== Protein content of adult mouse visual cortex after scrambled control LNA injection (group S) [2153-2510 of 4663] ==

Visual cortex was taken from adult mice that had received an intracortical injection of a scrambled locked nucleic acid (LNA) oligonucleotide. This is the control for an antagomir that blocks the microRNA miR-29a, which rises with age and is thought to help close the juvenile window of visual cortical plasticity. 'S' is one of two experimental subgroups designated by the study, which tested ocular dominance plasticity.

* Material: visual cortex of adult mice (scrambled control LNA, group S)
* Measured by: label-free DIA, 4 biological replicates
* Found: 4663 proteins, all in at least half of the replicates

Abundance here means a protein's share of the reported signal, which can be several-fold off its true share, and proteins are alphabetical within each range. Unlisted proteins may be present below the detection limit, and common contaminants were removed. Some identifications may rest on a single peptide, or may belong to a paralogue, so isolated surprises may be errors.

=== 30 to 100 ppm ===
Gene,Name
Abcb1a,ATP-dependent translocase ABCB1
Abcb7,"Iron-sulfur clusters transporter ABCB7, mitochondrial"
Abcf2,ATP-binding cassette sub-family F member 2
Acad8,"Isobutyryl-CoA dehydrogenase, mitochondrial"
Acadvl,"Very long-chain specific acyl-CoA dehydrogenase, mitochondrial"
Adcy9,Adenylate cyclase type 9
Adgrl3,Adhesion G protein-coupled receptor L3
Adprs,ADP-ribosylhydrolase ARH3
Afdn,Afadin
Agpat1,1-acyl-sn-glycerol-3-phosphate acyltransferase alpha
Ahsg,Alpha-2-HS-glycoprotein
Ajm1,Apical junction component 1 homolog
Akap7,A-kinase anchor protein 7 isoform alpha
Aldh18a1,Delta-1-pyrroline-5-carboxylate synthase
Aldh1a1,Aldehyde dehydrogenase 1A1
Ap1s2,AP-1 complex subunit sigma-2
Ap3s2,AP-3 complex subunit sigma-2
Api5,Apoptosis inhibitor 5
Apoa2,Apolipoprotein A-II
Aprt,Adenine phosphoribosyltransferase
Arfgap2,ADP-ribosylation factor GTPase-activating protein 2
Arfgef3,Brefeldin A-inhibited guanine nucleotide-exchange protein 3
Arhgap32,Rho GTPase-activating protein 32
Arhgap44,Rho GTPase-activating protein 44
Arhgef9,Rho guanine nucleotide exchange factor 9
Arsa,Arylsulfatase A
Asap2,"Arf-GAP with SH3 domain, ANK repeat and PH domain-containing protein 2"
Atp6ap1,V-type proton ATPase subunit S1
Atpaf1,ATP synthase mitochondrial F1 complex assembly factor 1
Atxn10,Ataxin-10
Avl9,Late secretory pathway protein AVL9 homolog
Bag5,BAG family molecular chaperone regulator 5
Bax,Apoptosis regulator BAX
Bcas3,BCAS3 microtubule associated cell migration factor
Bcl2l13,Bcl-2-like protein 13
Bcs1l,Mitochondrial chaperone BCS1
Birc6,Dual E2 ubiquitin-conjugating enzyme/E3 ubiquitin-protein ligase BIRC6
Bloc1s1,Biogenesis of lysosome-related organelles complex 1 subunit 1
Bola1,BolA-like protein 1
Bpnt2,"Golgi-resident adenosine 3',5'-bisphosphate 3'-phosphatase"
Braf,Serine/threonine-protein kinase B-raf
Brsk1,Serine/threonine-protein kinase BRSK1
Btbd8,BTB/POZ domain-containing protein 8
Ca8,Carbonic anhydrase-related protein
Cacnb4,Voltage-dependent L-type calcium channel subunit beta-4
Cacng2,Voltage-dependent calcium channel gamma-2 subunit
Cacng8,Voltage-dependent calcium channel gamma-8 subunit
Camk2n1,Calcium/calmodulin-dependent protein kinase II inhibitor 1
Camkk1,Calcium/calmodulin-dependent protein kinase kinase 1
Camkk2,Calcium/calmodulin-dependent protein kinase kinase 2
Camsap2,Calmodulin-regulated spectrin-associated protein 2
Capns1,Calpain small subunit 1
Carhsp1,Calcium-regulated heat stable protein 1
Carmil2,"Capping protein, Arp2/3 and myosin-I linker protein 2"
Cbx1,Chromobox protein homolog 1
Cchcr1,Coiled-coil alpha-helical rod protein 1
Cd82,CD82 antigen
Cdc16,Cell division cycle protein 16 homolog
Cdc42bpa,Serine/threonine-protein kinase MRCK alpha
Cdc42bpb,Serine/threonine-protein kinase MRCK beta
Cdk11b,Cyclin-dependent kinase 11B
Cdv3,Protein CDV3
Cep170,Centrosomal protein of 170 kDa
Cep170b,Centrosomal protein of 170 kDa protein B
Chchd2,Coiled-coil-helix-coiled-coil-helix domain-containing protein 2
Chchd4,Mitochondrial intermembrane space import and assembly protein 40
Chmp3,Charged multivesicular body protein 3
Chordc1,Cysteine and histidine-rich domain-containing protein 1
Ckap4,Cytoskeleton-associated protein 4
Clptm1,Putative lipid scramblase CLPTM1
Clstn1,Calsyntenin-1
Cnn3,Calponin-3
Cnpy3,Protein canopy homolog 3
Cntn4,Contactin-4
Coa6,Cytochrome c oxidase assembly factor 6 homolog
Col1a2,Collagen alpha-2(I) chain
Comt,Catechol O-methyltransferase
Comtd1,Catechol O-methyltransferase domain-containing protein 1
Cops6,COP9 signalosome complex subunit 6
Cpne1,Copine-1
Creg1,Protein CREG1
Ctsz,Cathepsin Z
Cx3cl1,Fractalkine
Cyb5r1,NADH-cytochrome b5 reductase 1
Czib,CXXC motif containing zinc binding protein
Dad1,Dolichyl-diphosphooligosaccharide--protein glycosyltransferase subunit DAD1
Dazap1,DAZ-associated protein 1
Dctn5,Dynactin subunit 5
Dctn6,Dynactin subunit 6
Ddx46,Probable ATP-dependent RNA helicase DDX46
Dhrs7b,Dehydrogenase/reductase SDR family member 7B
Dnaja4,DnaJ homolog subfamily A member 4
Dnajb11,DnaJ homolog subfamily B member 11
Dnajb4,DnaJ homolog subfamily B member 4
Dnajc3,DnaJ homolog subfamily C member 3
Dtymk,Thymidylate kinase
Eif2s3x,"Eukaryotic translation initiation factor 2 subunit 3, X-linked"
Eif3d,Eukaryotic translation initiation factor 3 subunit D
Eif3i,Eukaryotic translation initiation factor 3 subunit I
Eif3j1/Eif3j2,Eukaryotic translation initiation factor 3 subunit J-A
Eif3k,Eukaryotic translation initiation factor 3 subunit K
Elac2,Zinc phosphodiesterase ELAC protein 2
Elavl3,ELAV-like protein 3
Elp1,Elongator complex protein 1
Emc1,ER membrane protein complex subunit 1
Emd,Emerin
Entpd2,Ectonucleoside triphosphate diphosphohydrolase 2
Ephx1,Epoxide hydrolase 1
Ephx2,Bifunctional epoxide hydrolase 2
Eps8l2,Epidermal growth factor receptor kinase substrate 8-like protein 2
Erc1,ELKS/Rab6-interacting/CAST family member 1
Ethe1,"Persulfide dioxygenase ETHE1, mitochondrial"
Exoc2,Exocyst complex component 2
Exoc7,Exocyst complex component 7
Exoc8,Exocyst complex component 8
Faf2,FAS-associated factor 2
Fahd1,"Oxaloacetate tautomerase FAHD1, mitochondrial"
Fam114a2,Protein FAM114A2
Fam120c,Constitutive coactivator of PPAR-gamma-like protein 2
Fam177a1,Protein FAM177A1
Fam241b,Protein FAM241B
Farsa,Phenylalanine--tRNA ligase alpha subunit
Fbl,rRNA 2'-O-methyltransferase fibrillarin
Fbxo22,F-box only protein 22
Fdx2,"Ferredoxin-2, mitochondrial"
Fkbp8,Peptidyl-prolyl cis-trans isomerase FKBP8
Flii,Protein flightless-1 homolog
Flna,Filamin-A
Fnbp1,Formin-binding protein 1
Frrs1l,DOMON domain-containing protein FRRS1L
Fsd1,Fibronectin type III and SPRY domain-containing protein 1
Fundc2,FUN14 domain-containing protein 2
Fxr2,RNA-binding protein FXR2
Galk1,Galactokinase
Gbe1,"1,4-alpha-glucan-branching enzyme"
Gfm1,"Elongation factor G, mitochondrial"
Ggct,Gamma-glutamylcyclotransferase
Gipc1,PDZ domain-containing protein GIPC1
Glg1,Golgi apparatus protein 1
Gnai3,Guanine nucleotide-binding protein G(i) subunit alpha-3
Gnal,Guanine nucleotide-binding protein G(olf) subunit alpha
Gnpda2,Glucosamine-6-phosphate deaminase 2
Golga2,Golgin subfamily A member 2
Gorasp2,Golgi reassembly-stacking protein 2
Gpr37,Prosaposin receptor GPR37
Gprc5b,G-protein coupled receptor family C group 5 member B
Gpt,Alanine aminotransferase 1
Gss,Glutathione synthetase
Gstk1,Glutathione S-transferase kappa 1
Guk1,Guanylate kinase
Hapln4,Hyaluronan and proteoglycan link protein 4
Hdhd3,Haloacid dehalogenase-like hydrolase domain-containing protein 3
Hgs,Hepatocyte growth factor-regulated tyrosine kinase substrate
Hmox2,Heme oxygenase 2
Hnrnpll,Heterogeneous nuclear ribonucleoprotein L-like
Hsd11b1,11-beta-hydroxysteroid dehydrogenase 1
Hsd17b8,(3R)-3-hydroxyacyl-CoA dehydrogenase
Ighg2b,Immunoglobulin heavy constant gamma 2B
Impdh2,Inosine-5'-monophosphate dehydrogenase 2
Isca1,"Iron-sulfur cluster assembly 1 homolog, mitochondrial"
Itgb1,Integrin beta-1
Katnb1,Katanin p80 WD40 repeat-containing subunit B1
Kcnab1,Voltage-gated potassium channel subunit beta-1
Kcnj10,ATP-sensitive inward rectifier potassium channel 10
Kiaa1549,UPF0606 protein KIAA1549
Lamtor3,Ragulator complex protein LAMTOR3
Larp1,La-related protein 1
Lcp1,Plastin-2
Lgals1,Galectin-1
Llgl1,Lethal(2) giant larvae protein homolog 1
Lman2,Vesicular integral-membrane protein VIP36
Lpcat4,Lysophospholipid acyltransferase LPCAT4
Lpgat1,Acyl-CoA:lysophosphatidylglycerol acyltransferase 1
Lsm1,U6 snRNA-associated Sm-like protein LSm1
Lsm2,U6 snRNA-associated Sm-like protein LSm2
Lsm4,U6 snRNA-associated Sm-like protein LSm4
Luc7l,Putative RNA-binding protein Luc7-like 1
Lzic,Protein LZIC
Lztfl1,Leucine zipper transcription factor-like protein 1
M6pr,Cation-dependent mannose-6-phosphate receptor
Magoh/Magohb,Protein mago nashi homolog
Mapk9,Mitogen-activated protein kinase 9
Marcksl1,MARCKS-related protein
Mark1,Serine/threonine-protein kinase MARK1
Mars1,"Methionine--tRNA ligase, cytoplasmic"
Mblac2,Acyl-coenzyme A thioesterase MBLAC2
Mccc2,"Methylcrotonoyl-CoA carboxylase beta chain, mitochondrial"
Mecr,"Enoyl-[acyl-carrier-protein] reductase, mitochondrial"
Mettl26,Methyltransferase-like 26
Micos13,MICOS complex subunit MIC13
Mien1,Migration and invasion enhancer 1
Mindy2,Ubiquitin carboxyl-terminal hydrolase MINDY-2
Mrpl40,Large ribosomal subunit protein mL40
Msi2,RNA-binding protein Musashi homolog 2
mt-Co3,Cytochrome c oxidase subunit 3
Mtap,S-methyl-5'-thioadenosine phosphorylase
Mtmr2,"Phosphatidylinositol-3,5-bisphosphate 3-phosphatase MTMR2"
Mvk,Mevalonate kinase
Mydgf,Myeloid-derived growth factor
Myl4,Myosin light chain 4
Myo6,Unconventional myosin-VI
Nagk,N-acetyl-D-glucosamine kinase
Ncoa5,Nuclear receptor coactivator 5
Nedd4,E3 ubiquitin-protein ligase NEDD4
Nenf,Neudesin
Nherf2,Na(+)/H(+) exchange regulatory cofactor NHE-RF2
Nit2,Omega-amidase NIT2
Nlgn2,Neuroligin-2
Nln,"Neurolysin, mitochondrial"
Nqo2,Ribosyldihydronicotinamide dehydrogenase [quinone]
Nudcd3,NudC domain-containing protein 3
Nudt2,Bis(5'-nucleosyl)-tetraphosphatase [asymmetrical]
Ociad1,OCIA domain-containing protein 1
Oxsr1,Serine/threonine-protein kinase OSR1
P01631,Ig kappa chain V-II region 26-10
Pabpn1,Polyadenylate-binding protein 2
Pafah1b3,Platelet-activating factor acetylhydrolase IB subunit alpha1
Pak3,Serine/threonine-protein kinase PAK 3
Pcbp4,Poly(rC)-binding protein 4
Pde4d,"3',5'-cyclic-AMP phosphodiesterase 4D"
Pdpr,"Pyruvate dehydrogenase phosphatase regulatory subunit, mitochondrial"
Pfas,Phosphoribosylformylglycinamidine synthase
Pgm3,Phosphoacetylglucosamine mutase
Pgs1,"CDP-diacylglycerol--glycerol-3-phosphate 3-phosphatidyltransferase, mitochondrial"
Pick1,PRKCA-binding protein
Pigk,GPI-anchor transamidase
Pik3r4,Phosphoinositide 3-kinase regulatory subunit 4
Pithd1,PITH domain-containing protein 1
Pitpnb,Phosphatidylinositol transfer protein beta isoform
Pkig,cAMP-dependent protein kinase inhibitor gamma
Plxnb1,Plexin-B1
Pmpca,Mitochondrial-processing peptidase subunit alpha
Ppif,"Peptidyl-prolyl cis-trans isomerase F, mitochondrial"
Ppil1,Peptidyl-prolyl cis-trans isomerase-like 1
Ppp2r5a,Serine/threonine-protein phosphatase 2A 56 kDa regulatory subunit alpha isoform
Ppp6r2,Serine/threonine-protein phosphatase 6 regulatory subunit 2
Pptc7,Protein phosphatase PTC7 homolog
Prepl,Prolyl endopeptidase-like
Prkaa1,5'-AMP-activated protein kinase catalytic subunit alpha-1
Prodh,"Proline dehydrogenase 1, mitochondrial"
Prps2,Ribose-phosphate pyrophosphokinase 2
Prrc2c,Protein PRRC2C
Psd,PH and SEC7 domain-containing protein 1
Psmd5,26S proteasome non-ATPase regulatory subunit 5
Psme2,Proteasome activator complex subunit 2
Pten,"Phosphatidylinositol 3,4,5-trisphosphate 3-phosphatase and dual-specificity protein phosphatase PTEN"
Ptprs,Receptor-type tyrosine-protein phosphatase S
Pts,6-pyruvoyl tetrahydrobiopterin synthase
Q91V76,Ester hydrolase C11orf54 homolog
Q9D9H8,Mitochondrial protein C2orf69 homolog
Rab12,Ras-related protein Rab-12
Rab22a,Ras-related protein Rab-22A
Rab4a,Ras-related protein Rab-4A
Rabep1,Rab GTPase-binding effector protein 1
Rabgap1,Rab GTPase-activating protein 1
Rabggtb,Geranylgeranyl transferase type-2 subunit beta
Rac3,Ras-related C3 botulinum toxin substrate 3
Raly,RNA-binding protein Raly
Rbbp4,Histone-binding protein RBBP4
Rbm3,RNA-binding protein 3
Rbm39,RNA-binding protein 39
Rdh14,Retinol dehydrogenase 14
Relch,RAB11-binding protein RELCH
Rftn2,Raftlin-2
Rgs7bp,Regulator of G-protein signaling 7-binding protein
Rmnd1,Required for meiotic nuclear division protein 1 homolog
RO60,RNA-binding protein Ro60
Rragc,Ras-related GTP-binding protein C
Rundc3a,RUN domain-containing protein 3A
S100a6,Protein S100-A6
Sar1a,Small COPII coat GTPase SAR1A
Sbds,Ribosome maturation protein SBDS
Scamp3,Secretory carrier-associated membrane protein 3
Scoc,Short coiled-coil protein
Sec13,Protein SEC13 homolog
Selenof,Selenoprotein F
Serpina1d,Alpha-1-antitrypsin 1-4
Serpinb1a,Leukocyte elastase inhibitor A
Serpini1,Neuroserpin
Sez6l2,Seizure 6-like protein 2
Sf3a3,Splicing factor 3A subunit 3
Shisa4,Protein shisa-4
Shisa7,Protein shisa-7
Slc16a1,Monocarboxylate transporter 1
Slc27a1,Long-chain fatty acid transport protein 1
Slc39a10,Zinc transporter ZIP10
Slc44a2,Choline transporter-like protein 2
Slc4a1,Band 3 anion transport protein
Slc7a11,Cystine/glutamate transporter
Sms,Spermine synthase
Snd1,Staphylococcal nuclease domain-containing protein 1
Snph,Syntaphilin
Snrnp200,U5 small nuclear ribonucleoprotein 200 kDa helicase
Snrpa,U1 small nuclear ribonucleoprotein A
Snrpd1,Small nuclear ribonucleoprotein Sm D1
Sntb2,Beta-2-syntrophin
Sparcl1,SPARC-like protein 1
Sqstm1,Sequestosome-1
Sra1,Steroid receptor RNA activator 1
Srgap2,SLIT-ROBO Rho GTPase-activating protein 2
Srp9,Signal recognition particle 9 kDa protein
Srpk2,SRSF protein kinase 2
Srrm2,Serine/arginine repetitive matrix protein 2
Srrt,Serrate RNA effector molecule homolog
Srsf5,Serine/arginine-rich splicing factor 5
Stim1,Stromal interaction molecule 1
Stoml2,"Stomatin-like protein 2, mitochondrial"
Stum,Protein stum homolog
Suclg2,"Succinate--CoA ligase [GDP-forming] subunit beta, mitochondrial"
Svip,Small VCP/p97-interacting protein
Synj2bp,Synaptojanin-2-binding protein
Tanc2,Protein TANC2
Tango2,Transport and Golgi organization 2 homolog
Taok1,Serine/threonine-protein kinase TAO1
Tecpr1,Tectonin beta-propeller repeat-containing protein 1
Tfam,"Transcription factor A, mitochondrial"
Tfrc,Transferrin receptor protein 1
Thnsl1,Threonine synthase-like 1
Timm29,Mitochondrial import inner membrane translocase subunit Tim29
Timm8b,Mitochondrial import inner membrane translocase subunit Tim8 B
Tiprl,TIP41-like protein
Tjp1,Tight junction protein 1
Tm9sf2,Transmembrane 9 superfamily member 2
Tmco1,Calcium load-activated calcium channel
Tmem121b,Transmembrane protein 121B
Tnpo2,Transportin-2
Tom1,Target of Myb1 membrane trafficking protein
Tomm40l,Mitochondrial import receptor subunit TOM40B
Tpr,Nucleoprotein TPR
Tra2a,Transformer-2 protein homolog alpha
Tra2b,Transformer-2 protein homolog beta
Trappc1,Trafficking protein particle complex subunit 1
Trim9,E3 ubiquitin-protein ligase TRIM9
Trio,Triple functional domain protein
Tusc2,Tumor suppressor candidate 2
Txnrd2,"Thioredoxin reductase 2, mitochondrial"
Uap1l1,UDP-N-acetylhexosamine pyrophosphorylase-like protein 1
Uba6,Ubiquitin-like modifier-activating enzyme 6
Ube2i,SUMO-conjugating enzyme UBC9
Ube2v1,Ubiquitin-conjugating enzyme E2 variant 1
Ube4a,Ubiquitin conjugation factor E4 A
Ubl5,Ubiquitin-like protein 5
Uchl5,Ubiquitin carboxyl-terminal hydrolase isozyme L5
Usp11,Ubiquitin carboxyl-terminal hydrolase 11
Vbp1,Prefoldin subunit 3
Vps13a,Intermembrane lipid transfer protein VPS13A
Vps4b,Vacuolar protein sorting-associated protein 4B
Vps50,Syndetin
Vps53,Vacuolar protein sorting-associated protein 53 homolog
Vta1,Vacuolar protein sorting-associated protein VTA1 homolog
Wdfy3,WD repeat and FYVE domain-containing protein 3
Wdr44,WD repeat-containing protein 44
Wdr54,WD repeat-containing protein 54
Wipi2,WD repeat domain phosphoinositide-interacting protein 2
Xpo7,Exportin-7
Zc3h4,Zinc finger CCCH domain-containing protein 4
Znf207,BUB3-interacting and GLEBS motif-containing protein ZNF207
Zyx,Zyxin